# FUN14 domain-containing protein 2 (FUNDC2), Macaca mulatta

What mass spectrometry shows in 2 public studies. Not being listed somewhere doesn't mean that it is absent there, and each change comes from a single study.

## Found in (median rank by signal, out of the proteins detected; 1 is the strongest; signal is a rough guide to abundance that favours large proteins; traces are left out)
skeletal muscle  rank 910 of 2000 (1 study)
seminal plasma  rank 870 of 1600 (1 study)
pancreas  rank 2100 of 5300 (1 study)
fallopian tube  rank 2400 of 6400 (1 study)
supramarginal gyrus  rank 2600 of 6200 (1 study)
heart  rank 2000 of 3300 (1 study)
superior temporal gyrus  rank 2700 of 6000 (1 study)
kidney  rank 2700 of 5900 (1 study)
thyroid gland  rank 2900 of 5000 (1 study)
duodenum  rank 3300 of 5900 (1 study)
hippocampus  rank 3400 of 5800 (1 study)
pituitary gland  rank 3900 of 7200 (1 study)
frontal pole  rank 3600 of 6000 (1 study)
spleen  rank 3800 of 6400 (1 study)
hypothalamus  rank 4100 of 6100 (1 study)
thymus  rank 4700 of 6800 (1 study)